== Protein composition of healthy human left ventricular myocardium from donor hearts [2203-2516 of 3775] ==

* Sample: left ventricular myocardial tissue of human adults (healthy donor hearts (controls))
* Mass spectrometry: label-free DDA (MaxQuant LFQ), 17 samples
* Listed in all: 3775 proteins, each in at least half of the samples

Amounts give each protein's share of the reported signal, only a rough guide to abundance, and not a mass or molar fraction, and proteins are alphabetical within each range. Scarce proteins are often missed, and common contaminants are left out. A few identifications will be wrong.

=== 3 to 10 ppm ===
* ABHD14B (Putative protein-lysine deacylase ABHD14B) [Q96IU4]
* ABI1 (Abl interactor 1) [Q8IZP0]
* ACBD5 (Acyl-CoA-binding domain-containing protein 5) [Q5T8D3]
* ACP6 (Lysophosphatidic acid phosphatase type 6) [Q9NPH0]
* ACSL4 (Long-chain-fatty-acid--CoA ligase 4) [O60488]
* ADPRS (ADP-ribosylhydrolase ARH3) [Q9NX46]
* ADRM1 (Proteasomal ubiquitin receptor ADRM1) [Q16186]
* AFDN (Afadin) [J3KN01]
* AFM (Afamin) [P43652]
* AGO2 (Protein argonaute-2) [Q9UKV8]
* AGPS (Alkyldihydroxyacetonephosphate synthase, peroxisomal) [O00116]
* AGTPBP1 (Cytosolic carboxypeptidase 1) [Q9UPW5]
* AIMP2 (Aminoacyl tRNA synthase complex-interacting multifunctional protein 2) [Q13155]
* AKAP13 (A-kinase anchor protein 13) [Q12802]
* ALDH1A2 (Retinal dehydrogenase 2) [O94788]
* ALPK3 (Alpha-protein kinase 3) [Q96L96]
* ANKFY1 (Rabankyrin-5) [Q9P2R3]
* AP1G1 (AP-1 complex subunit gamma-1) [O43747]
* AP2S1 (AP-2 complex subunit sigma) [P53680]
* AP3M1 (AP-3 complex subunit mu-1) [Q9Y2T2]
* API5 (Apoptosis inhibitor 5) [Q9BZZ5]
* APOB (Apolipoprotein B-100) [P04114]
* APOC3 (Apolipoprotein C-III) [P02656]
* APOL2 (Apolipoprotein L2) [Q9BQE5]
* ARF6 (ADP-ribosylation factor 6) [P62330]
* ARL2 (ADP-ribosylation factor-like protein 2) [P36404]
* ARL8A (ADP-ribosylation factor-like protein 8A) [Q96BM9]
* ATE1 (Arginyl-tRNA--protein transferase 1) [O95260]
* ATG3 (Ubiquitin-like-conjugating enzyme ATG3) [Q9NT62]
* ATL2 (Atlastin-2) [Q8NHH9]
* ATP6V1C1 (V-type proton ATPase subunit C 1) [P21283]
* ATP7A (Copper-transporting ATPase 1) [Q04656]
* BAG6 (Large proline-rich protein BAG6) [P46379]
* BCAP29 (B-cell receptor-associated protein 29) [Q9UHQ4]
* BLTP2 (Bridge-like lipid transfer protein family member 2) [Q14667]
* BST2 (Bone marrow stromal antigen 2) [Q10589]
* C4A (Complement C4-A) [P0C0L4]
* C6 (Complement component C6) [P13671]
* C6orf136 (Uncharacterized protein C6orf136) [Q5SQH8]
* C8B (Complement component C8 beta chain) [P07358]
* C8G (Complement component C8 gamma chain) [P07360]
* CARD19 (Caspase recruitment domain-containing protein 19) [Q96LW7]
* CCDC51 (Mitochondrial potassium channel) [Q96ER9]
* CD151 (CD151 antigen) [P48509]
* CDC42BPB (Serine/threonine-protein kinase MRCK beta) [Q9Y5S2]
* CDH5 (Cadherin-5) [P33151]
* CDK5RAP3 (CDK5 regulatory subunit-associated protein 3) [Q96JB5]
* CHCHD7 (Coiled-coil-helix-coiled-coil-helix domain-containing protein 7) [Q9BUK0]
* CHMP1B (Charged multivesicular body protein 1b) [Q7LBR1]
* CHORDC1 (Cysteine and histidine-rich domain-containing protein 1) [Q9UHD1]
* CLIC2 (Chloride intracellular channel protein 2) [O15247]
* COMMD9 (COMM domain-containing protein 9) [Q9P000]
* CORO1B (Coronin-1B) [Q9BR76]
* COX11 (Cytochrome c oxidase assembly protein COX11, mitochondrial) [Q9Y6N1]
* CPSF7 (Cleavage and polyadenylation specificity factor subunit 7) [Q8N684]
* CRIP1 (Cysteine-rich protein 1) [P50238]
* CRP (C-reactive protein) [P02741]
* CSDC2 (Cold shock domain-containing protein C2) [Q9Y534]
* CSNK2A2 (Casein kinase II subunit alpha') [P19784]
* DAPK3 (Death-associated protein kinase 3) [O43293]
* DCTN3 (Dynactin subunit 3) [O75935]
* DCTN4 (Dynactin subunit 4) [Q9UJW0]
* DDX19A (ATP-dependent RNA helicase DDX19A) [Q9NUU7]
* DENR (Density-regulated protein) [O43583]
* DGUOK (Deoxyguanosine kinase, mitochondrial) [Q16854]
* DHX32 (Putative pre-mRNA-splicing factor ATP-dependent RNA helicase DHX32) [Q7L7V1]
* DNAJB2 (DnaJ homolog subfamily B member 2) [P25686]
* DNAJC14 [H0YHG0]
* EBP (3-beta-hydroxysteroid-Delta(8),Delta(7)-isomerase) [Q15125]
* EIF1AX/EIF1AY (Eukaryotic translation initiation factor 1A, X-chromosomal) [P47813]
* EIF2A (Eukaryotic translation initiation factor 2A) [Q9BY44]
* EIF3J (Eukaryotic translation initiation factor 3 subunit J) [O75822]
* EIF4E (Eukaryotic translation initiation factor 4E) [P06730]
* EIF6 (Eukaryotic translation initiation factor 6) [P56537]
* ELN (Elastin) [P15502]
* EMC2 (ER membrane protein complex subunit 2) [Q15006]
* EMC7 (Endoplasmic reticulum membrane protein complex subunit 7) [Q9NPA0]
* EPM2AIP1 (EPM2A-interacting protein 1) [Q7L775]
* ESAM (Endothelial cell-selective adhesion molecule) [Q96AP7]
* ETFRF1 (Electron transfer flavoprotein regulatory factor 1) [Q6IPR1]
* EWSR1 (RNA-binding protein EWS) [Q01844]
* EXOC4 (Exocyst complex component 4) [Q96A65]
* EXOC5 (Exocyst complex component 5) [O00471]
* EXOC6B (Exocyst complex component 6B) [Q9Y2D4]
* FAF1 (FAS-associated factor 1) [Q9UNN5]
* FAF2 (FAS-associated factor 2) [Q96CS3]
* FAM136A (Protein FAM136A) [Q96C01]
* FAM98B (Protein FAM98B) [Q52LJ0]
* FASTKD5 (FAST kinase domain-containing protein 5, mitochondrial) [Q7L8L6]
* FBLIM1 (Filamin-binding LIM protein 1) [Q8WUP2]
* FDX1 (Adrenodoxin, mitochondrial) [P10109]
* FEM1B (Protein fem-1 homolog B) [Q9UK73]
* FKBP5 (Peptidyl-prolyl cis-trans isomerase FKBP5) [Q13451]
* FLAD1 (FAD synthase) [Q8NFF5]
* FRMD8 (FERM domain-containing protein 8) [Q9BZ67]
* G3BP2 (Ras GTPase-activating protein-binding protein 2) [Q9UN86]
* GADD45GIP1 (Large ribosomal subunit protein mL64) [Q8TAE8]
* GALK1 (Galactokinase) [P51570]
* GATM (Glycine amidinotransferase, mitochondrial) [P50440]
* GEMIN5 (Gem-associated protein 5) [Q8TEQ6]
* GFM2 (Ribosome-releasing factor 2, mitochondrial) [Q969S9]
* GLG1 (Golgi apparatus protein 1) [Q92896]
* GMFB (Glia maturation factor beta) [P60983]
* GMPPB (Mannose-1-phosphate guanylyltransferase catalytic subunit beta) [Q9Y5P6]
* GNB2 (Guanine nucleotide-binding protein G(I)/G(S)/G(T) subunit beta-2) [P62879]
* GNS (N-acetylglucosamine-6-sulfatase) [P15586]
* GOPC (Golgi-associated PDZ and coiled-coil motif-containing protein) [Q9HD26]
* GTF2I (General transcription factor II-I) [P78347]
* HACD1 (Very-long-chain (3R)-3-hydroxyacyl-CoA dehydratase 1) [B0YJ81]
* HAX1 (HCLS1-associated protein X-1) [O00165]
* HDDC2 (5'-deoxynucleotidase HDDC2) [Q7Z4H3]
* HECTD3 (E3 ubiquitin-protein ligase HECTD3) [Q5T447]
* HGS (Hepatocyte growth factor-regulated tyrosine kinase substrate) [O14964]
* HINT3 (Adenosine 5'-monophosphoramidase HINT3) [Q9NQE9]
* HMGN3 (High mobility group nucleosome-binding domain-containing protein 3) [A0A087WZE9]
* HNRNPF (Heterogeneous nuclear ribonucleoprotein F) [P52597]
* HSPA4L (Heat shock 70 kDa protein 4L) [O95757]
* ICAM2 (Intercellular adhesion molecule 2) [P13598]
* IER3IP1 (Immediate early response 3-interacting protein 1) [Q9Y5U9]
* IFI16 (Gamma-interferon-inducible protein 16) [Q16666]
* IFITM3 (Interferon-induced transmembrane protein 3) [Q01628]
* IGFBP7 (Insulin-like growth factor-binding protein 7) [Q16270]
* IGHV3-49 (Immunoglobulin heavy variable 3-49) [A0A0A0MS15]
* IGHV3-74/IGHV3-66/IGHV3-53 (Immunoglobulin heavy variable 3-74) [A0A0B4J1X5]
* IGKV2-28/IGKV2D-28 (Immunoglobulin kappa variable 2-28) [A0A075B6P5]
* IGKV3-15/IGKV3D-7 (Immunoglobulin kappa variable 3-15) [P01624]
* IGLV3-9 (Immunoglobulin lambda variable 3-9) [A0A075B6K5]
* IPO9 (Importin-9) [Q96P70]
* IST1 (IST1 homolog) [P53990]
* ITPR1 (Inositol 1,4,5-trisphosphate-gated calcium channel ITPR1) [Q14643]
* KDSR (3-ketodihydrosphingosine reductase) [Q06136]
* KIAA1217 (Sickle tail protein homolog) [Q5T5P2]
* KIF15 (Kinesin-like protein KIF15) [Q9NS87]
* KIFBP (KIF-binding protein) [Q96EK5]
* KYAT1 (Kynurenine--oxoglutarate transaminase 1) [Q16773]
* LARP1 (La-related protein 1) [Q6PKG0]
* LCLAT1 (Lysocardiolipin acyltransferase 1) [Q6UWP7]
* LGMN (Legumain) [Q99538]
* LHPP (Phospholysine phosphohistidine inorganic pyrophosphate phosphatase) [Q9H008]
* LNPK (Endoplasmic reticulum junction formation protein lunapark) [Q9C0E8]
* LRRC20 (Leucine-rich repeat-containing protein 20) [Q8TCA0]
* LRRFIP2 (Leucine-rich repeat flightless-interacting protein 2) [Q9Y608]
* LRSAM1 (E3 ubiquitin-protein ligase LRSAM1) [Q6UWE0]
* LSM4 (U6 snRNA-associated Sm-like protein LSm4) [Q9Y4Z0]
* LSM5 (U6 snRNA-associated Sm-like protein LSm5) [Q9Y4Y9]
* LTBP2 (Latent-transforming growth factor beta-binding protein 2) [Q14767]
* LYRM1 (LYR motif-containing protein 1) [O43325]
* MAGT1 (Dolichyl-diphosphooligosaccharide--protein glycosyltransferase subunit MAGT1) [Q9H0U3]
* MAN2C1 (Alpha-mannosidase 2C1) [Q9NTJ4]
* MAP1A (Microtubule-associated protein 1A) [P78559]
* MAPK3 (Mitogen-activated protein kinase 3) [P27361]
* MAPRE3 (Microtubule-associated protein RP/EB family member 3) [Q9UPY8]
* MARCHF5 (E3 ubiquitin-protein ligase MARCHF5) [Q9NX47]
* MESD (LRP chaperone MESD) [Q14696]
* METAP1 (Methionine aminopeptidase 1) [P53582]
* METAP2 (Methionine aminopeptidase 2) [P50579]
* MLF2 (Myeloid leukemia factor 2) [Q15773]
* MMS19 (MMS19 nucleotide excision repair protein homolog) [Q96T76]
* MPO (Myeloperoxidase) [P05164]
* MRAS (Ras-related protein M-Ras) [O14807]
* MRPL14 (Large ribosomal subunit protein uL14m) [Q6P1L8]
* MRPL17 (Large ribosomal subunit protein bL17m) [Q9NRX2]
* MRPL21 (Large ribosomal subunit protein bL21m) [Q7Z2W9]
* MRPL3 (Large ribosomal subunit protein uL3m) [P09001]
* MRPL38 (Large ribosomal subunit protein mL38) [Q96DV4]
* MRPL41 (Large ribosomal subunit protein mL41) [Q8IXM3]
* MRPL47 (Large ribosomal subunit protein uL29m) [Q9HD33]
* MRPL50 (Large ribosomal subunit protein mL50) [Q8N5N7]
* MRPL58 (Large ribosomal subunit protein mL62) [Q14197]
* MRPL9 (Large ribosomal subunit protein bL9m) [Q9BYD2]
* MRPS15 (Small ribosomal subunit protein uS15m) [P82914]
* MRPS16 (Small ribosomal subunit protein bS16m) [Q9Y3D3]
* MRPS28 [H0YC42]
* MRPS30 (Large ribosomal subunit protein mL65) [Q9NP92]
* MUL1 (Mitochondrial ubiquitin ligase activator of NFKB 1) [Q969V5]
* MYCBP (c-Myc-binding protein) [Q99417]
* MYCBP2 (E3 ubiquitin-protein ligase MYCBP2) [O75592]
* MYH7B (Myosin-7B) [A7E2Y1]
* MYO1B (Unconventional myosin-Ib) [O43795]
* MYO5A (Unconventional myosin-Va) [Q9Y4I1]
* NBAS (NBAS subunit of NRZ tethering complex) [A2RRP1]
* NDUFAF7 (Protein arginine methyltransferase NDUFAF7, mitochondrial) [Q7L592]
* NEK9 (Serine/threonine-protein kinase Nek9) [Q8TD19]
* NMNAT3 (Nicotinamide/nicotinic acid mononucleotide adenylyltransferase 3) [Q96T66]
* NOP56 (Nucleolar protein 56) [O00567]
* NPEPL1 (Probable aminopeptidase NPEPL1) [Q8NDH3]
* NPTN (Neuroplastin) [Q9Y639]
* NRBP1 (Nuclear receptor-binding protein) [Q9UHY1]
* NSUN2 (RNA cytosine C(5)-methyltransferase NSUN2) [Q08J23]
* NT5C1A (Cytosolic 5'-nucleotidase 1A) [Q9BXI3]
* NT5C2 (Cytosolic purine 5'-nucleotidase) [P49902]
* NTPCR (Cancer-related nucleoside-triphosphatase) [Q9BSD7]
* NUCB2 (Nucleobindin-2) [P80303]
* NUDT2 (Bis(5'-nucleosyl)-tetraphosphatase [asymmetrical]) [P50583]
* NUDT6 (Nucleoside diphosphate-linked moiety X motif 6) [P53370]
* NUDT8 (Mitochondrial coenzyme A diphosphatase NUDT8) [Q8WV74]
* NUDT9 (ADP-ribose pyrophosphatase, mitochondrial) [Q9BW91]
* OSTF1 (Osteoclast-stimulating factor 1) [Q92882]
* PACS1 (Phosphofurin acidic cluster sorting protein 1) [Q6VY07]
* PAM (Peptidyl-glycine alpha-amidating monooxygenase) [P19021]
* PAXX (Protein PAXX) [Q9BUH6]
* PDCL3 (Phosducin-like protein 3) [Q9H2J4]
* PDXP (Chronophin) [Q96GD0]
* PFN2 (Profilin-2) [P35080]
* PHKA2 (Phosphorylase b kinase regulatory subunit alpha, liver isoform) [P46019]
* PIP4K2B (Phosphatidylinositol 5-phosphate 4-kinase type-2 beta) [P78356]
* PLCH1 (1-phosphatidylinositol 4,5-bisphosphate phosphodiesterase eta-1) [Q4KWH8]
* PLIN2 (Perilipin-2) [Q99541]
* PMVK (Phosphomevalonate kinase) [Q15126]
* PNKD (Probable thioesterase PNKD) [Q8N490]
* PODXL (Podocalyxin) [O00592]
* POFUT1 (GDP-fucose protein O-fucosyltransferase 1) [Q9H488]
* PON1 (Serum paraoxonase/arylesterase 1) [P27169]
* PON2 (Serum paraoxonase/arylesterase 2) [Q15165]
* PPIL3 (Peptidyl-prolyl cis-trans isomerase-like 3) [Q9H2H8]
* PPM1G (Protein phosphatase 1G) [O15355]
* PPP1R2/PPP1R2B (Protein phosphatase inhibitor 2) [P41236]
* PPP6R3 (Serine/threonine-protein phosphatase 6 regulatory subunit 3) [Q5H9R7]
* PRNP (Major prion protein) [P04156]
* PRTN3 (Myeloblastin) [P24158]
* PSMD9 (26S proteasome non-ATPase regulatory subunit 9) [O00233]
* PTMA (Prothymosin alpha) [P06454]
* PTMS (Parathymosin) [P20962]
* PTPN1 (Tyrosine-protein phosphatase non-receptor type 1) [P18031]
* PTPRM (Receptor-type tyrosine-protein phosphatase mu) [P28827]
* PTRHD1 (Putative peptidyl-tRNA hydrolase PTRHD1) [Q6GMV3]
* PYROXD2 (Pyridine nucleotide-disulfide oxidoreductase domain-containing protein 2) [Q8N2H3]
* RAB23 (Ras-related protein Rab-23) [Q9ULC3]
* RAB5A (Ras-related protein Rab-5A) [P20339]
* RABEP1 (Rab GTPase-binding effector protein 1) [Q15276]
* RALY (RNA-binding protein Raly) [Q9UKM9]
* RAP1B/RAP1BL (Ras-related protein Rap-1b) [P61224]
* RELA (Transcription factor p65) [Q04206]
* RHEB (GTP-binding protein Rheb) [Q15382]
* RHOC (Rho-related GTP-binding protein RhoC) [P08134]
* RHOG (Rho-related GTP-binding protein RhoG) [P84095]
* RILP (Rab-interacting lysosomal protein) [Q96NA2]
* RNF123 (E3 ubiquitin-protein ligase RNF123) [Q5XPI4]
* ROMO1 (Reactive oxygen species modulator 1) [P60602]
* RPIA (Ribose-5-phosphate isomerase) [P49247]
* RPL30 (Large ribosomal subunit protein eL30) [P62888]
* RPL37A (Large ribosomal subunit protein eL43) [P61513]
* RPTOR (Regulatory-associated protein of mTOR) [Q8N122]
* RRP1 (Ribosomal RNA processing protein 1 homolog A) [P56182]
* S100A16 (Protein S100-A16) [Q96FQ6]
* S100B (Protein S100-B) [P04271]
* SCRN3 (Secernin-3) [Q0VDG4]
* SEC11A (Signal peptidase complex catalytic subunit SEC11A) [P67812]
* SELENOW (Selenoprotein W) [P63302]
* SF1 (Splicing factor 1) [Q15637]
* SF3B4 (Splicing factor 3B subunit 4) [Q15427]
* SH3BGRL3 (SH3 domain-binding glutamic acid-rich-like protein 3) [Q9H299]
* SKIC8 (Superkiller complex protein 8) [Q9GZS3]
* SLC16A7 (Monocarboxylate transporter 2) [O60669]
* SLC1A3 (Excitatory amino acid transporter 1) [P43003]
* SLC30A9 (Proton-coupled zinc antiporter SLC30A9, mitochondrial) [Q6PML9]
* SLC35A4 (SLC35A4 upstream open reading frame protein) [L0R6Q1]
* SMC1A (Structural maintenance of chromosomes protein 1A) [Q14683]
* SMPDL3A (Cyclic GMP-AMP phosphodiesterase SMPDL3A) [Q92484]
* SMS (Spermine synthase) [P52788]
* SNRPB/SNRPN (Small nuclear ribonucleoprotein-associated proteins B and B') [P14678]
* SNRPD2 (Small nuclear ribonucleoprotein Sm D2) [P62316]
* SNRPG/SNRPGP15 (Small nuclear ribonucleoprotein G) [P62308]
* SNTB2 (Beta-2-syntrophin) [Q13425]
* SNX6 (Sorting nexin-6) [Q9UNH7]
* SPAST (Spastin) [Q9UBP0]
* SPCS1 (Signal peptidase complex subunit 1) [Q9Y6A9]
* SPCS3 (Signal peptidase complex subunit 3) [P61009]
* SPHKAP (A-kinase anchor protein SPHKAP) [Q2M3C7]
* SPON1 (Spondin-1) [Q9HCB6]
* SRPK2 (SRSF protein kinase 2) [P78362]
* SRPRA (Signal recognition particle receptor subunit alpha) [P08240]
* SRSF2 (Serine/arginine-rich splicing factor 2) [Q01130]
* SRSF7 (Serine/arginine-rich splicing factor 7) [Q16629]
* STAU1 (Double-stranded RNA-binding protein Staufen homolog 1) [O95793]
* STIM1 (Stromal interaction molecule 1) [Q13586]
* STRIP2 (Striatin-interacting protein 2) [Q9ULQ0]
* STUB1 (E3 ubiquitin-protein ligase CHIP) [Q9UNE7]
* STXBP5 (Syntaxin-binding protein 5) [Q5T5C0]
* TBC1D4 (TBC1 domain family member 4) [O60343]
* TM7SF2 (Delta(14)-sterol reductase TM7SF2) [O76062]
* TMED4 (Transmembrane emp24 domain-containing protein 4) [Q7Z7H5]
* TMEM223 (Transmembrane protein 223) [A0PJW6]
* TMEM245 (Transmembrane protein 245) [Q9H330]
* TMEM263 (Transmembrane protein 263) [Q8WUH6]
* TMOD3 (Tropomodulin-3) [Q9NYL9]
* TP53I3 (Quinone oxidoreductase PIG3) [Q53FA7]
* TRAPPC3 (Trafficking protein particle complex subunit 3) [O43617]
* TRIM63 (E3 ubiquitin-protein ligase TRIM63) [Q969Q1]
* TRIOBP (TRIO and F-actin-binding protein) [Q9H2D6]
* TRIP11 (Thyroid receptor-interacting protein 11) [Q15643]
* TTLL12 (Tubulin--tyrosine ligase-like protein 12) [Q14166]
* TUBG1 (Tubulin gamma-1 chain) [P23258]
* TXNDC12 (Thioredoxin domain-containing protein 12) [O95881]
* UBA2 (SUMO-activating enzyme subunit 2) [Q9UBT2]
* UBA5 (Ubiquitin-like modifier-activating enzyme 5) [Q9GZZ9]
* UBE2H (Ubiquitin-conjugating enzyme E2 H) [P62256]
* UBE2M (NEDD8-conjugating enzyme Ubc12) [P61081]
* UBE2V2 (Ubiquitin-conjugating enzyme E2 variant 2) [Q15819]
* UBR3 (E3 ubiquitin-protein ligase UBR3) [Q6ZT12]
* UBXN6 (UBX domain-containing protein 6) [Q9BZV1]
* UFC1 (Ubiquitin-fold modifier-conjugating enzyme 1) [Q9Y3C8]
* UFSP2 (Ufm1-specific protease 2) [Q9NUQ7]
* UPF1 (Regulator of nonsense transcripts 1) [Q92900]
* UQCC6 (Ubiquinol-cytochrome c reductase complex assembly factor 6) [Q69YU5]
* USP47 (Ubiquitin carboxyl-terminal hydrolase 47) [Q96K76]
* VASP (Vasodilator-stimulated phosphoprotein) [P50552]
* VPS26C (Vacuolar protein sorting-associated protein 26C) [O14972]
* VPS36 (Vacuolar protein-sorting-associated protein 36) [Q86VN1]
* VPS4A (Vacuolar protein sorting-associated protein 4A) [Q9UN37]
* VSNL1 (Visinin-like protein 1) [P62760]
* WASHC5 (WASH complex subunit 5) [Q12768]
* XPO7 (Exportin-7) [Q9UIA9]
* YKT6 (Synaptobrevin homolog YKT6) [O15498]